== EGM_06755 (Elongator complex protein 1) in Macaca fascicularis [G7PRQ7] ==

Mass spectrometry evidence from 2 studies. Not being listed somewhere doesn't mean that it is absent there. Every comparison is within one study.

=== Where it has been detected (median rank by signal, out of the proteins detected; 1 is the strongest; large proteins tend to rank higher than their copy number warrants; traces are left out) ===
cerebral cortex: no. 2600 of 5300 (1 study)
liver: no. 2400 of 4300 (1 study)
spinal cord: no. 3200 of 5200 (1 study)